## Vacuolar protein sorting-associated protein 35 (VPS35), Canis lupus

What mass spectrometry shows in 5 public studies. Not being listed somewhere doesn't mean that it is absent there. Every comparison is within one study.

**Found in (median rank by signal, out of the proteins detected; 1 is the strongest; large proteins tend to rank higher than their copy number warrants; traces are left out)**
- endothelial colony-forming cells	#700 of 7200 (1 study)
- mammary tumor	#480 of 2000 (1 study)
- MDCK cells (Canis lupus familiaris with Influenza A virus)	#740 of 1300 (1 study)
- SI-6 cells (Canis lupus familiaris with Influenza A virus)	#810 of 1300 (1 study)

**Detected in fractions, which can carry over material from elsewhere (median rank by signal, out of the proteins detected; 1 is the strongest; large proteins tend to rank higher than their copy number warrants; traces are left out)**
- dog uterine stromal cells, extracellular vesicles	#420 of 2200 (1 study)
- distal colon, mucus	#640 of 3600 (1 study)
- jejunum, mucus	#700 of 3500 (1 study)
- ileum, mucus	#720 of 3100 (1 study)
- duodenum, mucus	#780 of 3300 (1 study)
- proximal colon, mucus	#780 of 3200 (1 study)